BT_4666 Putative K+ uptake system protein, Bacteroides thetaiotaomicron

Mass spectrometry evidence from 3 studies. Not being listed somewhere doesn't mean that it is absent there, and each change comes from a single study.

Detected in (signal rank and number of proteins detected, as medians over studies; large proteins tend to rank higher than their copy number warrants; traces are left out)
- cultured cells (Bacteroides thetaiotaomicron with Agathobacter rectalis)	#270 of 2000 (1 study)
- cultured cells	#1100 of 2000 (3 studies, 270 to 1100)

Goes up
- egg-white protein vs glucose as sole carbon source — Bacteroides thetaiotaomicron VPI-5482 cultures in minimal medium — 2.2x (n=3)